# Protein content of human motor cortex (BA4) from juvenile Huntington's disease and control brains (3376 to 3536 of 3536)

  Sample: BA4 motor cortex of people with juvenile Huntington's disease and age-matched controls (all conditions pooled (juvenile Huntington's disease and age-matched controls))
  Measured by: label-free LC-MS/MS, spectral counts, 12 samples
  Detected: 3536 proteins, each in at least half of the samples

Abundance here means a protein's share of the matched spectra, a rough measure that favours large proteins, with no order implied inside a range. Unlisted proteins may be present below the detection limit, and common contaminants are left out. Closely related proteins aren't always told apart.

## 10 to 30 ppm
  ACBD5
  ADHFE1
  BTN2A1
  C15orf38-AP3S2
  CMPK2
  CNR1
  CORO2A
  CPSF6
  CSDE1
  DCTN6
  EPPK1
  FBXO3
  GAPDHS
  GCN1
  GGA1
  GOLM2
  GRSF1
  IDE
  JCHAIN
  KCNIP4
  LMF1
  MBLAC1
  NPC1
  NPTX2
  PLEKHA5
  PTGFRN
  PURG
  SEC23IP
  SEC62
  SLC9A3R2
  SMU1
  SORBS3
  SYT17
  TRAPPC11
  TRIM32
  UBAC1
  USP24
  VIPAS39
  YES1

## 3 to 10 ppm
  ABRAXAS2
  ACBD3
  ADCY5
  ADGRB3
  AGPAT3
  AGPAT5
  AGTPBP1
  AKT1
  AOC3
  ARMC6
  ASL
  ATE1
  BBOX1
  BCAR1
  BCCIP
  BCKDHB
  BNIP1
  BORCS7
  BPNT2
  BUB3
  C2CD2
  CCAR1
  CCDC93
  CDH11
  CELSR2
  CETN2
  CHM
  CHMP3
  CLMN
  CLYBL
  COQ3
  CPNE8
  CPT1C
  CRHBP
  DARS2
  DAZAP1
  DCAKD
  DHCR24
  DOHH
  DPY19L1
  ECSIT
  EGLN1
  EPB41
  EXOC6
  FAM241B
  FAM3C
  FRMD4A
  GBA1
  GGPS1
  GIGYF2
  GRK3
  HDAC4
  HIF1AN
  IFT27
  IRS2
  ISCA1
  ITGB8
  JAKMIP3
  JCAD
  KCNC2
  LEMD2
  LNPEP
  LZTS3
  MARS2
  MGST1
  MOSPD2
  MRPL53
  MRPS24
  MTMR12
  NOLC1
  NPEPL1
  NSMF
  NSUN2
  NUP35
  OSGEP
  OXSM
  PALLD
  PCYT1A
  PDZD8
  PHLDB1
  PI4KB
  PIP5K1A
  POLR2A
  POMGNT2
  PPDPF
  PPP1R12C
  PPP2R5C
  PRKCI
  PRRC2C
  PSPH
  PTN
  PXK
  RAB11FIP2
  REPS2
  RETSAT
  RGS12
  ROBO2
  RSL1D1
  RUFY2
  RUNDC3A
  SCO2
  SEC16A
  SELENOF
  SHC3
  SLC23A2
  SNRPC
  SNX15
  SPHK2
  SPON1
  SQOR
  SWAP70
  TBC1D13
  TGFBRAP1
  TMED4
  TMED5
  TOP1
  TRAPPC5
  TRMT112
  UBE4A
  USP8
  VTI1A
  ZW10